Saccharomyces cerevisiae MCD1, Sister chromatid cohesion protein 1

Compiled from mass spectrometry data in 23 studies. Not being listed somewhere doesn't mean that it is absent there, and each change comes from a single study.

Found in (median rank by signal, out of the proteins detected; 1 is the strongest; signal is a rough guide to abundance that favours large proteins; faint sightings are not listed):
  cultured cells  #2400 of 4100 (14 studies, middle half 1900 to 2700)

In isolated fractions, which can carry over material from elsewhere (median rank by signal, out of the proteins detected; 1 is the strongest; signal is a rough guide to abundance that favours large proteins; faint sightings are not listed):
  cultured cells, chromatin  #540 of 4600 (1 study)

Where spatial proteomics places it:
  nucleus  yeast cells

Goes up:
  Zeocin vs untreated, in wild-type cells, in chromatin fraction of alpha-factor G1-arrested Saccharomyces cerevisiae cells: 2.6× (n=3)
  2 h recovery vs YPE growth, wild type, in Saccharomyces cerevisiae cells: 2× (n=3)
  oleate vs glucose as carbon source, in whole cells of Saccharomyces cerevisiae strain BY4741: quantified only in oleate (n=4)

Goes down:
  Zeocin vs untreated, in arp8 deletion cells, in whole-cell extract of alpha-factor G1-arrested Saccharomyces cerevisiae cells: 1.7× (n=3)
  2 h glycerol at 37°C vs glucose, wild type, in Saccharomyces cerevisiae BY4741 cells: 1.9× (n=4)

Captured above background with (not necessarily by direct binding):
  Sgo1-6His-3Flag pull-down vs untagged control, in affinity purifications of Sgo1-6His-3Flag from Saccharomyces cerevisiae cells arrested in benomyl vs affinity purifications from Saccharomyces cerevisiae cells arrested in benomyl: quantified only in wild-type Sgo1 (n=3)
  Sgo1-FLAG pull-down vs untagged control, in anti-FLAG pull-downs of Sgo1-6His-3FLAG from benomyl-arrested Saccharomyces cerevisiae cells vs anti-FLAG pull-downs of untagged Sgo1 from benomyl-arrested Saccharomyces cerevisiae cells: 6.4× (n=5)

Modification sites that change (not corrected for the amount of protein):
  S175 phosphorylation (Q12158): starvation vs exponential growth, in Saccharomyces cerevisiae BY4741 cells: quantified only in Exponential (n=2)
  S276 phosphorylation (Q12158): nitrogen starvation vs exponential growth, wild type, in Saccharomyces cerevisiae wild-type cells grown in synthetic dextrose complete medium: 1.6× higher (n=6)
  T299 phosphorylation (Q12158): nitrogen starvation vs exponential growth, wild type, in Saccharomyces cerevisiae wild-type cells grown in synthetic dextrose complete medium: 1.8× lower (n=6)